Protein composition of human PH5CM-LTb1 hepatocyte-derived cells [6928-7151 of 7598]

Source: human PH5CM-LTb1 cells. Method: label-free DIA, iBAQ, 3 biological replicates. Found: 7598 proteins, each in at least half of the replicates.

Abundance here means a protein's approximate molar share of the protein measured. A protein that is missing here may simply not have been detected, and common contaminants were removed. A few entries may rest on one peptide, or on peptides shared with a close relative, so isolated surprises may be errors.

gene	accession	name	share (ppm)	seen in
JAG1	P78504	Protein jagged-1	0.43	3/3
CCDC174	Q6PII3	Coiled-coil domain-containing protein 174	0.43	3/3
NOMO1	Q15155	BOS complex subunit NOMO1	0.43	3/3
DLG5	Q8TDM6	Disks large homolog 5	0.43	3/3
FPGS	Q05932	Folylpolyglutamate synthase, mitochondrial	0.43	2/3
PRKAB2	O43741	5'-AMP-activated protein kinase subunit beta-2	0.42	3/3
SGO2	Q562F6	Shugoshin 2	0.42	3/3
LRP5	O75197	Low-density lipoprotein receptor-related protein 5	0.42	2/3
MTMR3	Q13615	Phosphatidylinositol-3,5-bisphosphate 3-phosphatase MTMR3	0.42	3/3
FAM76A	Q8TAV0	Protein FAM76A	0.42	3/3
USH1C	Q9Y6N9	Harmonin	0.42	3/3
WWC2	Q6AWC2	Protein WWC2	0.42	2/3
OTUD3	Q5T2D3	OTU domain-containing protein 3	0.42	3/3
RAD9A	Q99638	Cell cycle checkpoint control protein RAD9A	0.42	3/3
GPRIN3	Q6ZVF9	G protein-regulated inducer of neurite outgrowth 3	0.42	3/3
UBXN2B	Q14CS0	UBX domain-containing protein 2B	0.42	3/3
CARNMT1	Q8N4J0	Carnosine N-methyltransferase	0.42	3/3
PIAS3	Q9Y6X2	E3 SUMO-protein ligase PIAS3	0.42	3/3
PABPC5	Q96DU9	Polyadenylate-binding protein 5	0.42	3/3
ZBTB43	O43298	Zinc finger and BTB domain-containing protein 43	0.42	2/3
PCDHGC3	Q9UN70	Protocadherin gamma-C3	0.41	3/3
SSBP4	Q9BWG4	Single-stranded DNA-binding protein 4	0.41	3/3
CEP350	Q5VT06	Centrosome-associated protein 350	0.41	3/3
PIK3CB	P42338	Phosphatidylinositol 4,5-bisphosphate 3-kinase catalytic subunit beta isoform	0.41	3/3
SDHAF3	Q9NRP4	Succinate dehydrogenase assembly factor 3, mitochondrial	0.41	2/3
SLC25A28	Q96A46	Mitoferrin-2	0.41	2/3
MYPN	Q86TC9	Myopalladin	0.41	3/3
CDR2	Q01850	Cerebellar degeneration-related protein 2	0.41	3/3
MUC19	Q7Z5P9	Mucin-19	0.41	3/3
ADGRG6	Q86SQ4	Adhesion G-protein coupled receptor G6	0.41	3/3
SLC6A8	P48029	Sodium- and chloride-dependent creatine transporter 1	0.41	2/3
DCP2	Q8IU60	m7GpppN-mRNA hydrolase	0.41	2/3
KCTD2	Q14681	BTB/POZ domain-containing protein KCTD2	0.41	3/3
MFSD9	Q8NBP5	Major facilitator superfamily domain-containing protein 9	0.41	3/3
ZBED5	Q49AG3	Zinc finger BED domain-containing protein 5	0.41	2/3
GMIP	Q9P107	GEM-interacting protein	0.41	3/3
SULF2	Q8IWU5	Extracellular sulfatase Sulf-2	0.4	2/3
CELF2	O95319	CUGBP Elav-like family member 2	0.4	3/3
SCARA3	Q6AZY7	Scavenger receptor class A member 3	0.4	3/3
B3GNTL1	Q67FW5	Queuosine-tRNA galactosyltransferase	0.4	2/3
DES	P17661	Desmin	0.4	3/3
CCP110	O43303	Centriolar coiled-coil protein of 110 kDa	0.4	3/3
TRIM4	Q9C037	E3 ubiquitin-protein ligase TRIM4	0.4	3/3
RAD54L2	Q9Y4B4	Helicase ARIP4	0.4	3/3
ACAD10	Q6JQN1	Acyl-CoA dehydrogenase family member 10	0.4	3/3
SUPT20H	Q8NEM7	Transcription factor SPT20 homolog	0.4	3/3
SLC46A1	Q96NT5	Proton-coupled folate transporter	0.4	3/3
RBM23	Q86U06	Probable RNA-binding protein 23	0.4	2/3
ABCC3	O15438	ATP-binding cassette sub-family C member 3	0.4	3/3
DOCK6	Q96HP0	Dedicator of cytokinesis protein 6	0.4	3/3
LRRC41	Q15345	Leucine-rich repeat-containing protein 41	0.4	3/3
RIN2	Q8WYP3	Ras and Rab interactor 2	0.39	3/3
CSNK1G2	P78368	Casein kinase I isoform gamma-2	0.39	3/3
ZNF124	Q15973	Zinc finger protein 124	0.39	2/3
SAMD4B	Q5PRF9	Protein Smaug homolog 2	0.39	3/3
TRPM4	Q8TD43	Transient receptor potential cation channel subfamily M member 4	0.39	3/3
ROR1	Q01973	Inactive tyrosine-protein kinase transmembrane receptor ROR1	0.39	3/3
RNF138	Q8WVD3	E3 ubiquitin-protein ligase RNF138	0.38	3/3
HAL	P42357	Histidine ammonia-lyase	0.38	2/3
FKBPL	Q9UIM3	FK506-binding protein-like	0.38	3/3
KANSL2	Q9H9L4	KAT8 regulatory NSL complex subunit 2	0.38	3/3
TRAF3	Q13114	TNF receptor-associated factor 3	0.38	3/3
ENGASE	Q8NFI3	Cytosolic endo-beta-N-acetylglucosaminidase	0.38	3/3
PICK1	Q9NRD5	PRKCA-binding protein	0.38	2/3
ARHGEF35	A5YM69	Rho guanine nucleotide exchange factor 35	0.38	3/3
CLCN3	P51790	H(+)/Cl(-) exchange transporter 3	0.38	3/3
CROCC	Q5TZA2	Rootletin	0.38	3/3
MGAT5	Q09328	Alpha-1,6-mannosylglycoprotein 6-beta-N-acetylglucosaminyltransferase A	0.38	2/3
GCAT	O75600	2-amino-3-ketobutyrate coenzyme A ligase, mitochondrial	0.38	2/3
NACC2	Q96BF6	Nucleus accumbens-associated protein 2	0.38	3/3
FBXO21	O94952	F-box only protein 21	0.38	3/3
ACE	P12821	Angiotensin-converting enzyme	0.38	2/3
PDE1C	Q14123	Dual specificity calcium/calmodulin-dependent 3',5'-cyclic nucleotide phosphodiesterase 1C	0.37	3/3
ANKRD13D	Q6ZTN6	Ankyrin repeat domain-containing protein 13D	0.37	3/3
AKNA	Q7Z591	Microtubule organization protein AKNA	0.37	2/3
DUSP11	O75319	RNA/RNP complex-1-interacting phosphatase	0.37	2/3
SLC23A2	Q9UGH3	Solute carrier family 23 member 2	0.37	3/3
MARCHF6	O60337	E3 ubiquitin-protein ligase MARCHF6	0.37	3/3
SLX4	Q8IY92	Structure-specific endonuclease subunit SLX4	0.37	3/3
AHI1	Q8N157	Jouberin	0.37	3/3
ZNF22	P17026	Zinc finger protein 22	0.37	2/3
DMWD	Q09019	Dystrophia myotonica WD repeat-containing protein	0.37	3/3
MAPDA	Q6DHV7	N6-Methyl-AMP deaminase	0.37	2/3
JMJD1C	Q15652	Probable JmjC domain-containing histone demethylation protein 2C	0.37	3/3
GZF1	Q9H116	GDNF-inducible zinc finger protein 1	0.37	3/3
RUFY3	Q7L099	Protein RUFY3	0.37	3/3
KDM6A	O15550	Lysine-specific demethylase 6A	0.37	3/3
WWC1	Q8IX03	Protein KIBRA	0.37	3/3
NR2C1	P13056	Nuclear receptor subfamily 2 group C member 1	0.37	3/3
PDGFC	Q9NRA1	Platelet-derived growth factor C	0.36	2/3
ANXA8L1	Q5VT79	Annexin A8-like protein 1	0.36	2/3
HSD3B7	Q9H2F3	3 beta-hydroxysteroid dehydrogenase type 7	0.36	2/3
DOK1	Q99704	Docking protein 1	0.36	2/3
WDR41	Q9HAD4	WD repeat-containing protein 41	0.36	3/3
LAMA1	P25391	Laminin subunit alpha-1	0.36	3/3
ZNF76	P36508	Zinc finger protein 76	0.36	2/3
TMEM119	Q4V9L6	Transmembrane protein 119	0.36	2/3
SNAPC1	Q16533	snRNA-activating protein complex subunit 1	0.36	3/3
SDHAF1	A6NFY7	Succinate dehydrogenase assembly factor 1, mitochondrial	0.36	3/3
THAP3	Q8WTV1	THAP domain-containing protein 3	0.36	3/3
CERCAM	Q5T4B2	Inactive glycosyltransferase 25 family member 3	0.36	2/3
PI4K2B	Q8TCG2	Phosphatidylinositol 4-kinase type 2-beta	0.36	2/3
CACNA2D1	P54289	Voltage-dependent calcium channel subunit alpha-2/delta-1	0.36	3/3
NFATC4	Q14934	Nuclear factor of activated T-cells, cytoplasmic 4	0.36	3/3
VPS54	Q9P1Q0	Vacuolar protein sorting-associated protein 54	0.36	3/3
STARD9	Q9P2P6	StAR-related lipid transfer protein 9	0.36	3/3
TNIK	Q9UKE5	TRAF2 and NCK-interacting protein kinase	0.36	3/3
CARD11	Q9BXL7	Caspase recruitment domain-containing protein 11	0.35	3/3
CLK2	P49760	Dual specificity protein kinase CLK2	0.35	2/3
C2CD2L	O14523	Phospholipid transfer protein C2CD2L	0.35	3/3
LENG9	Q96B70	Leukocyte receptor cluster member 9	0.35	2/3
SLC16A2	P36021	Monocarboxylate transporter 8	0.35	2/3
AKAP5	P24588	A-kinase anchor protein 5	0.35	3/3
PHLDA3	Q9Y5J5	Pleckstrin homology-like domain family A member 3	0.35	2/3
GPN2	Q9H9Y4	GPN-loop GTPase 2	0.35	2/3
GPBP1L1	Q9HC44	Vasculin-like protein 1	0.35	3/3
FRY	Q5TBA9	Protein furry homolog	0.35	2/3
R3HCC1L	Q7Z5L2	Coiled-coil domain-containing protein R3HCC1L	0.35	3/3
SPINT2	O43291	Kunitz-type protease inhibitor 2	0.35	3/3
DTNA	Q9Y4J8	Dystrobrevin alpha	0.35	3/3
ZNF451	Q9Y4E5	E3 SUMO-protein ligase ZNF451	0.35	2/3
SAMD9	Q5K651	Sterile alpha motif domain-containing protein 9	0.35	3/3
TMEM184A	Q6ZMB5	Transmembrane protein 184A	0.35	2/3
IRF2	P14316	Interferon regulatory factor 2	0.34	3/3
TTC12	Q9H892	Tetratricopeptide repeat protein 12	0.34	3/3
DHX34	Q14147	Probable ATP-dependent RNA helicase DHX34	0.34	3/3
COCH	O43405	Cochlin	0.34	2/3
ATP2B2	Q01814	Plasma membrane calcium-transporting ATPase 2	0.34	2/3
ARHGEF26	Q96DR7	Rho guanine nucleotide exchange factor 26	0.34	3/3
EPHX2	P34913	Bifunctional epoxide hydrolase 2	0.34	2/3
CRYBG1	Q9Y4K1	Beta/gamma crystallin domain-containing protein 1	0.34	3/3
RAPGEF2	Q9Y4G8	Rap guanine nucleotide exchange factor 2	0.34	3/3
SLC27A3	Q5K4L6	Long-chain fatty acid transport protein 3	0.34	2/3
CLN3	Q13286	Battenin	0.34	3/3
HMGXB4	Q9UGU5	HMG domain-containing protein 4	0.34	2/3
DNAI4	Q5VTH9	Dynein axonemal intermediate chain 4	0.34	3/3
TUBGCP5	Q96RT8	Gamma-tubulin complex component 5	0.33	3/3
FANCL	Q9NW38	E3 ubiquitin-protein ligase FANCL	0.33	2/3
RNF6	Q9Y252	E3 ubiquitin-protein ligase RNF6	0.33	3/3
VPS8	Q8N3P4	Vacuolar protein sorting-associated protein 8 homolog	0.33	3/3
XYLT2	Q9H1B5	Xylosyltransferase 2	0.33	3/3
INIP	Q9NRY2	SOSS complex subunit C	0.33	3/3
MFGE8	Q08431	Lactadherin	0.33	2/3
ANKRD44	Q8N8A2	Serine/threonine-protein phosphatase 6 regulatory ankyrin repeat subunit B	0.33	3/3
KDM3A	Q9Y4C1	Lysine-specific demethylase 3A	0.33	3/3
SNAPC2	Q13487	snRNA-activating protein complex subunit 2	0.33	2/3
TECPR2	O15040	Tectonin beta-propeller repeat-containing protein 2	0.33	3/3
COMP	P49747	Cartilage oligomeric matrix protein	0.33	3/3
ABRAXAS1	Q6UWZ7	BRCA1-A complex subunit Abraxas 1	0.33	3/3
C1orf159	Q96HA4	Uncharacterized protein C1orf159	0.33	2/3
CDK11A	Q9UQ88	Cyclin-dependent kinase 11A	0.33	3/3
DMXL1	Q9Y485	DmX-like protein 1	0.33	3/3
TTC14	Q96N46	Tetratricopeptide repeat protein 14	0.33	2/3
MBD4	O95243	Methyl-CpG-binding domain protein 4	0.33	3/3
PRG4	Q92954	Proteoglycan 4	0.33	2/3
PLEKHA7	Q6IQ23	Pleckstrin homology domain-containing family A member 7	0.33	2/3
FGFR3	P22607	Fibroblast growth factor receptor 3	0.33	2/3
TRAPPC10	P48553	Trafficking protein particle complex subunit 10	0.32	3/3
SLCO4A1	Q96BD0	Solute carrier organic anion transporter family member 4A1	0.32	3/3
KMT2D	O14686	Histone-lysine N-methyltransferase 2D	0.32	3/3
CRYBG2	Q8N1P7	Beta/gamma crystallin domain-containing protein 2	0.32	3/3
HDGFL3	Q9Y3E1	Hepatoma-derived growth factor-related protein 3	0.32	2/3
HDAC8	Q9BY41	Histone deacetylase 8	0.32	2/3
PIK3C2B	O00750	Phosphatidylinositol 4-phosphate 3-kinase C2 domain-containing subunit beta	0.32	3/3
PIAS1	O75925	E3 SUMO-protein ligase PIAS1	0.32	2/3
ZNF813	Q6ZN06	Zinc finger protein 813	0.32	2/3
MME	P08473	Neprilysin	0.32	2/3
XPR1	Q9UBH6	Solute carrier family 53 member 1	0.32	2/3
TFDP3	Q5H9I0	Transcription factor Dp family member 3	0.32	3/3
ACVR1	Q04771	Activin receptor type-1	0.32	2/3
ITGB3	P05106	Integrin beta-3	0.32	3/3
ZNF219	Q9P2Y4	Zinc finger protein 219	0.32	3/3
SIK2	Q9H0K1	Serine/threonine-protein kinase SIK2	0.32	2/3
ZNF169	Q14929	Zinc finger protein 169	0.31	2/3
BRAF	P15056	Serine/threonine-protein kinase B-raf	0.31	2/3
ALG6	Q9Y672	Dolichyl pyrophosphate Man9GlcNAc2 alpha-1,3-glucosyltransferase	0.31	3/3
ZNF696	Q9H7X3	Zinc finger protein 696	0.31	3/3
NGLY1	Q96IV0	Peptide-N(4)-(N-acetyl-beta-glucosaminyl)asparagine amidase	0.31	3/3
DENND5A	Q6IQ26	DENN domain-containing protein 5A	0.31	2/3
PHF20L1	A8MW92	PHD finger protein 20-like protein 1	0.31	2/3
EPG5	Q9HCE0	Ectopic P granules protein 5 homolog	0.31	2/3
ALX4	Q9H161	Homeobox protein aristaless-like 4	0.31	3/3
DOCK11	Q5JSL3	Dedicator of cytokinesis protein 11	0.31	3/3
ZCCHC17	Q9NP64	Zinc finger CCHC domain-containing protein 17	0.31	2/3
PATJ	Q8NI35	InaD-like protein	0.31	3/3
MATN2	O00339	Matrilin-2	0.31	3/3
ANKS3	Q6ZW76	Ankyrin repeat and SAM domain-containing protein 3	0.31	3/3
RAPGEF1	Q13905	Rap guanine nucleotide exchange factor 1	0.31	3/3
KPTN	Q9Y664	KICSTOR complex protein kaptin	0.3	3/3
METTL18	O95568	Histidine protein methyltransferase 1 homolog	0.3	3/3
THAP4	Q8WY91	Peroxynitrite isomerase THAP4	0.3	3/3
BTRC	Q9Y297	F-box/WD repeat-containing protein 1A	0.3	2/3
PUS10	Q3MIT2	tRNA pseudouridine synthase Pus10	0.3	2/3
RNASEL	Q05823	2-5A-dependent ribonuclease	0.3	3/3
TAF3	Q5VWG9	Transcription initiation factor TFIID subunit 3	0.3	2/3
ULBP2	Q9BZM5	UL16-binding protein 2	0.3	3/3
RC3H2	Q9HBD1	Roquin-2	0.3	3/3
NUS1	Q96E22	Dehydrodolichyl diphosphate synthase complex subunit NUS1	0.3	3/3
ZBTB11	O95625	Zinc finger and BTB domain-containing protein 11	0.3	3/3
ITGA11	Q9UKX5	Integrin alpha-11	0.3	2/3
RGS3	P49796	Regulator of G-protein signaling 3	0.3	3/3
SPON1	Q9HCB6	Spondin-1	0.3	2/3
ZNF580	Q9UK33	Zinc finger protein 580	0.3	3/3
DNAI3	Q8IWG1	Dynein axonemal intermediate chain 3	0.3	2/3
WDR19	Q8NEZ3	WD repeat-containing protein 19	0.3	3/3
NHLRC3	Q5JS37	NHL repeat-containing protein 3	0.29	2/3
ANKRD16	Q6P6B7	Ankyrin repeat domain-containing protein 16	0.29	2/3
COLGALT2	Q8IYK4	Procollagen galactosyltransferase 2	0.29	3/3
MYT1L	Q9UL68	Myelin transcription factor 1-like protein	0.29	3/3
HERC1	Q15751	Probable E3 ubiquitin-protein ligase HERC1	0.29	3/3
PRMT9	Q6P2P2	Protein arginine N-methyltransferase 9	0.29	3/3
AHDC1	Q5TGY3	Transcription factor Gibbin	0.29	3/3
HMG20B	Q9P0W2	SWI/SNF-related matrix-associated actin-dependent regulator of chromatin subfamily E member 1-related	0.29	2/3
DPH7	Q9BTV6	Diphthine methyltransferase	0.29	2/3
GGT5	P36269	Glutathione hydrolase 5 proenzyme	0.29	2/3
IMPACT	Q9P2X3	Protein IMPACT	0.29	2/3
EPSTI1	Q96J88	Epithelial-stromal interaction protein 1	0.29	3/3
FER	P16591	Tyrosine-protein kinase Fer	0.28	3/3
AGTPBP1	Q9UPW5	Cytosolic carboxypeptidase 1	0.28	3/3
DGKE	P52429	Diacylglycerol kinase epsilon	0.28	3/3
PREX2	Q70Z35	Phosphatidylinositol 3,4,5-trisphosphate-dependent Rac exchanger 2 protein	0.28	3/3
TMEM59	Q9BXS4	Transmembrane protein 59	0.28	3/3
ITPR2	Q14571	Inositol 1,4,5-trisphosphate-gated calcium channel ITPR2	0.28	3/3
METTL6	Q8TCB7	tRNA N(3)-cytidine methyltransferase METTL6	0.28	3/3